CFDP1, Craniofacial development protein 1 in Homo sapiens (entries 1 to 202 of 606)

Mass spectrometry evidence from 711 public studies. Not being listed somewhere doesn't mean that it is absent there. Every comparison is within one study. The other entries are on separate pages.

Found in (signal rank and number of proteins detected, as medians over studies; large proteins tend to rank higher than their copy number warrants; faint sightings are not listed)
* neurons | #410 of 5800 (1 study)
* double-positive cells | #550 of 5800 (1 study)
* GSC456 glioblastoma stem cells | #770 of 7000 (1 study)
* VL-17A cells | #770 of 6100 (1 study)
* neural progenitor cells | #860 of 6500 (4 studies, 590 to 1900)
* SW1990 cells | #1000 of 7000 (1 study)
* stem cell-derived islets | #840 of 4700 (1 study)
* chorionic villus | #330 of 680 (1 study)
* SW620 cells | #1000 of 6700 (4 studies, 970 to 1100)
* NBL-S cells | #820 of 3900 (1 study)
* AGS cells | #970 of 5300 (3 studies, 890 to 4500)
* mammary xenograft tumor (Homo sapiens with Mus musculus) | #1200 of 8100 (1 study)
* OPM-2 cells | #1300 of 8100 (1 study)
* HEK293 Flp-In cells | #1300 of 8400 (1 study)
* EBC-1 cells | #1000 of 5000 (2 studies, 770 to 1200)
* telencephalic organoids | #1100 of 5900 (1 study)
* HFFF-TERT fibroblasts (Homo sapiens with human cytomegalovirus) | #1200 of 5800 (1 study)
* LP-1 cells | #1400 of 8100 (1 study)
* ventricular zone | #790 of 2600 (1 study)
* mammary epithelial and breast cancer cell lines | #1000 of 4300 (1 study)
* MCF7-TR cells | #580 of 1300 (1 study)
* JJN-3 cells | #1500 of 8400 (1 study)
* NLF cells | #1000 of 3600 (1 study)
* SEM cells | #1500 of 8100 (1 study)
* cortical plate | #860 of 2600 (1 study)
* LNCaP AI cells | #1400 of 6700 (1 study)
* TIG-3 cells | #1400 of 6700 (1 study)
* Ishikawa cells | #1400 of 6800 (1 study)
* T-ALL cells | #1500 of 7500 (1 study)
* trophectoderm-like cells | #1700 of 8600 (1 study)
* iPSC-derived cardiomyocyte differentiation culture | #1200 of 4400 (1 study)
* RC-K8 cells | #1700 of 7800 (1 study)
* SU-DIPGXIII cells | #980 of 2600 (1 study)
* HCT-15 cells | #1500 of 5900 (2 studies, 320 to 2600)
* neural stem cells | #1800 of 8400 (2 studies, 1500 to 2000)
* hESC-derived organoids | #1600 of 7200 (1 study)
* SH-SY5Y cells | #1700 of 7500 (13 studies, middle half 1400 to 2400)
* MAST109 cells | #1900 of 8700 (1 study)
* U937 cells | #1500 of 5800 (5 studies, 1400 to 2900)
* T47D cells | #1400 of 4800 (7 studies, 1100 to 2100)
* melanoma cells | #1800 of 7400 (1 study)
* NT2 cells | #1600 of 6100 (2 studies, 690 to 2600)
* DAOY cells | #1700 of 7000 (1 study)
* embryonic stem cells | #1900 of 8100 (4 studies, 870 to 2100)
* BT-20 cells | #1600 of 6000 (2 studies, 1600 to 1700)
* Flp-In 293 cells | #1900 of 7700 (1 study)
* iPSC-derived retinal pigment epithelium | #1900 of 7600 (1 study)
* KM12L4a cells | #1600 of 5600 (1 study)
* testis | #1600 of 5700 (1 study)
* Merkel cell carcinoma xenograft tumor (Homo sapiens with Mus musculus) | #2300 of 11000 (1 study)
* GP2d cells | #1700 of 6200 (1 study)
* pericytes (Homo sapiens with Severe acute respiratory syndrome coronavirus 2) | #1800 of 6500 (1 study)
* MDA-MB-468 cells | #1800 of 6700 (3 studies, 1600 to 1900)
* embryoid bodies | #1900 of 7200 (1 study)
* iPSC-derived midbrain progenitor cells | #1800 of 6700 (1 study)
* HAP1 cells | #1900 of 7100 (10 studies, middle half 1700 to 2500)
* MCF-7 cells | #1700 of 5900 (23 studies, middle half 1400 to 2500)
* KCNR cells | #2100 of 8700 (1 study)
* HLE-B3 cells | #1600 of 4600 (1 study)
* HCC1937 cells | #1500 of 4100 (1 study)
* SK-N-BE(2) cells | #1900 of 6600 (2 studies, 1200 to 2500)
* granulosa cells | #1700 of 5700 (1 study)
* mobilized peripheral blood CD34+ cells | #2100 of 8300 (1 study)
* colorectal tumor | #1900 of 7000 (2 studies, 1100 to 2800)
* lymphoma cell lines | #2200 of 9100 (1 study)
* MFM223 and MDA-MB-231 cells | #2000 of 6900 (1 study)
* Jurkat cells | #1900 of 6200 (17 studies, middle half 1600 to 2100)
* fibroblasts (Homo sapiens with Human betaherpesvirus 5) | #1900 of 6900 (1 study)
* H1299 cells | #2000 of 7300 (3 studies, 1200 to 2300)
* NCI-H2030 cells | #1800 of 5600 (2 studies, 1700 to 1800)
* LUHMES cells | #1600 of 4700 (2 studies, 1100 to 2100)
* induced pluripotent stem cells | #2100 of 7800 (13 studies, middle half 1600 to 2200)
* NCI-H1975 cells | #2100 of 7900 (1 study)
* leukemic stem/progenitor cells | #2100 of 7800 (1 study)
* fibroblasts (Homo sapiens with human cytomegalovirus) | #2000 of 6600 (1 study)
* BT-549 cells | #2000 of 7000 (3 studies, 1800 to 3300)
* differentiated neural progenitor cells | #1900 of 5900 (1 study)
* induced neurons | #2000 of 6700 (4 studies, 1700 to 4100)
* SK-MEL-147 cells | #2200 of 8000 (1 study)
* LPS141 cells | #2000 of 6600 (1 study)
* MIA PaCa-2 cells | #1800 of 5600 (8 studies, middle half 1800 to 2200)
* SK-N-SH cells (Homo sapiens with Severe acute respiratory syndrome coronavirus 2) | #1700 of 4600 (1 study)
* iPSC-derived midbrain dopaminergic neurons | #2100 of 6800 (2 studies, 1400 to 2700)
* stem cell-derived cerebral organoids | #1900 of 5600 (1 study)
* osteosarcoma cells | #2100 of 7100 (1 study)
* MCF7 and T47D cells | #2200 of 7400 (1 study)
* pericytes (Homo sapiens with Human immunodeficiency virus 1 with Severe acute respiratory syndrome coronavirus 2) | #2000 of 6500 (1 study)
* iPSC-derived neural cells | #2300 of 8300 (1 study)
* Ewing sarcoma cells | #2200 of 7300 (1 study)
* AC16 cells (Homo sapiens with Severe acute respiratory syndrome coronavirus 2) | #1700 of 4400 (1 study)
* H441 cells | #2300 of 7700 (2 studies, 1600 to 2900)
* pluripotent stem cells | #1900 of 5600 (1 study)
* 1BR3-hTERT cells | #2200 of 7400 (1 study)
* MO3.13 cells | #1200 of 2000 (1 study)
* PeTa cells | #1600 of 3700 (1 study)
* colon cancer cells | #2000 of 6100 (1 study)
* AMO-1 cells | #1600 of 3900 (2 studies, 1200 to 2000)
* MDA-MB-415 cells | #1700 of 4000 (1 study)
* brain organoids (Homo sapiens with Oropouche virus) | #1900 of 5200 (1 study)
* oral squamous cell carcinoma | #1800 of 4600 (1 study)
* T-REx-293 cells | #2200 of 7100 (2 studies, 1800 to 2700)
* Mast97 cells | #2500 of 8700 (1 study)
* frontal lobe | #1400 of 3000 (1 study)
* SiHa cells (Homo sapiens with Human papillomavirus type 16) | #1700 of 3900 (1 study)
* luminal progenitor cells | #2000 of 5800 (1 study)
* cerebral organoids | #2000 of 5700 (8 studies, middle half 1400 to 2600)
* Capan-2 cells | #1900 of 4900 (1 study)
* HFFF-TERT fibroblasts | #2200 of 6900 (2 studies)
* iPSC-derived cardiomyocytes | #2100 of 6200 (5 studies, 1200 to 3300)
* HaCaT cells (Homo sapiens with Human alphaherpesvirus 1) | #2000 of 5800 (1 study)
* HaCaT cells | #2300 of 7100 (4 studies, 2000 to 3000)
* HEK293T cells | #2000 of 5600 (39 studies, middle half 1500 to 2500)
* tumor | #2100 of 6200 (1 study)
* BE(2)-C cells | #2300 of 7400 (1 study)
* NALM-6 cells | #2400 of 8100 (1 study)
* medulloblastoma | #2400 of 7700 (2 studies, 2400 to 2500)
* kidney organoids | #1700 of 3800 (2 studies, 880 to 2600)
* HEK293 cells | #2300 of 6600 (39 studies, middle half 1600 to 2800)
* U2OS cells | #2300 of 6700 (12 studies, middle half 2200 to 2700)
* medulloblastoma tumor | #2500 of 8300 (1 study)
* NCI-H929 cells | #2600 of 8500 (1 study)
* pancreatic cancer cell lines | #1700 of 3500 (1 study)
* DLD-1 cells | #2700 of 8900 (3 studies, 2500 to 2800)
* glioblastoma cells | #2400 of 7200 (3 studies, 2100 to 5400)
* Expi293F cells | #1600 of 3400 (1 study)
* iPSC-derived neuronal cells | #2500 of 7600 (1 study)
* MDA-MB-231 cells | #2100 of 5600 (24 studies, middle half 1700 to 2600)
* iPS cells | #1900 of 4300 (3 studies, 1600 to 2700)
* U1 cells (Homo sapiens with Human immunodeficiency virus 1) | #2300 of 6400 (1 study)
* KM12 cells | #2100 of 5500 (2 studies, 1300 to 2900)
* SET-2 cells | #2200 of 5900 (1 study)
* SaOS-2 cells | #2100 of 5400 (2 studies, 930 to 3300)
* HFFF-TERT fibroblasts (Homo sapiens with Vaccinia virus) | #2400 of 6900 (2 studies, 2200 to 2600)
* A431 cells | #2600 of 8000 (2 studies, 2000 to 3200)
* synovial fibroblasts | #1400 of 2200 (1 study)
* pluripotent stem cell-derived neurons | #1900 of 4100 (1 study)
* MEG-01 cells | #2500 of 7300 (2 studies, 2100 to 2900)
* choroid plexus organoids | #2300 of 6300 (1 study)
* HMEC-1 cells | #1700 of 3300 (1 study)
* colon organoids | #2100 of 4800 (2 studies, 1500 to 2600)
* H9 embryonic stem cells | #2000 of 4600 (1 study)
* Huh7 xenograft tumor (Homo sapiens with Mus musculus) | #2000 of 4400 (1 study)
* metastatic pancreatic ductal adenocarcinoma tumor | #2500 of 7000 (1 study)
* T2 cells | #2000 of 4700 (1 study)
* 293T cells (Homo sapiens with Severe acute respiratory syndrome coronavirus 2) | #2600 of 7600 (1 study)
* giant cell tumor of bone cells | #2500 of 7000 (1 study)
* H460 cells | #2400 of 6500 (1 study)
* THP-1 cells | #2300 of 6100 (9 studies, middle half 1700 to 2400)
* HepG2 cells | #2300 of 6200 (19 studies, middle half 1600 to 3000)
* osteoblasts | #2500 of 7100 (1 study)
* SK-MEL-239 cells | #2000 of 4700 (1 study)
* aortic smooth muscle cells | #2200 of 5300 (1 study)
* HT-29 cells | #2700 of 8300 (4 studies, 2400 to 3200)
* LM2 cells | #2600 of 7400 (1 study)
* T cells | #2000 of 4400 (3 studies, 1900 to 2700)
* PL-21 cells | #2300 of 5700 (1 study)
* DU145 cells | #2400 of 6200 (2 studies, 2000 to 2700)
* 293T cells | #2600 of 7600 (1 study)
* SupT1 cells | #1400 of 2300 (1 study)
* A549 cells (Homo sapiens with Simian adenovirus Y25 with Severe acute respiratory syndrome coronavirus 2) | #2400 of 6400 (1 study)
* breast cell lines | #1500 of 2300 (1 study)
* AC16 cells | #2500 of 6500 (2 studies, 2300 to 2700)
* SUM159PT cells | #2300 of 5600 (4 studies, 1500 to 3200)
* LS174T cells | #2400 of 6000 (1 study)
* HUVEC | #2700 of 7500 (4 studies, 1400 to 3000)
* WaGa cells (Homo sapiens with Merkel cell polyomavirus) | #2000 of 4200 (1 study)
* NT2-D1 cells | #2100 of 4800 (1 study)
* pericytes | #2500 of 6500 (1 study)
* A549-ACE2 cells (Homo sapiens with Severe acute respiratory syndrome coronavirus 2) | #2300 of 5700 (3 studies, 2300 to 3400)
* KARPAS-45 cells | #1800 of 3400 (1 study)
* midbrain organoids | #2100 of 4400 (2 studies, 1200 to 2900)
* RPMI-8226 cells | #2500 of 6200 (2 studies, 1800 to 3100)
* SK-BR-3 cells | #2400 of 5700 (2 studies, 1700 to 3000)
* mesangial cells | #2600 of 6800 (1 study)
* MOLM-13 cells | #2700 of 7600 (2 studies, 2100 to 3400)
* lentoid bodies | #2900 of 8700 (1 study)
* bone marrow mesenchymal stem cells | #2600 of 7100 (1 study)
* SK-MEL-2 cells | #2600 of 6600 (1 study)
* ARPE-19 cells | #2600 of 6600 (2 studies, 2500 to 2600)
* MV4-11 cells | #2600 of 6700 (5 studies, 1600 to 4100)
* BT-474 cells | #2400 of 5800 (4 studies, 2000 to 2900)
* KBM-7 cells | #2800 of 7500 (1 study)
* SW480 cells | #2600 of 6900 (7 studies, 1000 to 3200)
* UT-7 cells | #2400 of 5900 (1 study)
* NB1 cells | #2900 of 8300 (2 studies, 2200 to 3600)
* brain endothelial cells | #2900 of 8500 (1 study)
* iPSC-derived dopaminergic neurons | #3000 of 8800 (1 study)
* renal proximal tubular epithelial cells (Homo sapiens with BK polyomavirus) | #2800 of 7500 (1 study)
* 22Rv1 cells | #2300 of 5200 (5 studies, 1400 to 2900)
* KM12SM cells | #2600 of 6700 (1 study)
* AML cells | #2400 of 5700 (2 studies, 2300 to 2500)
* MEL202 R625G-DEG cells | #2900 of 7900 (1 study)
* NCI-H1568 cells | #2700 of 7200 (1 study)
* BEAS-2B cells | #2300 of 5100 (2 studies, 1500 to 3100)
* BeWo b30 cells | #2100 of 4000 (1 study)
* renal proximal tubular epithelial cells | #2800 of 7500 (1 study)
* cultured breast cell line | #2700 of 6900 (1 study)
* A375 cells | #2700 of 6500 (8 studies, middle half 2300 to 3400)
* EA.hy926 cells | #2900 of 7900 (2 studies, 2300 to 3500)
* cortical organoids | #2400 of 5400 (2 studies, 2000 to 2900)
* endothelial colony forming cells | #3000 of 8300 (1 study)
* kidney endothelial cells | #3100 of 8500 (1 study)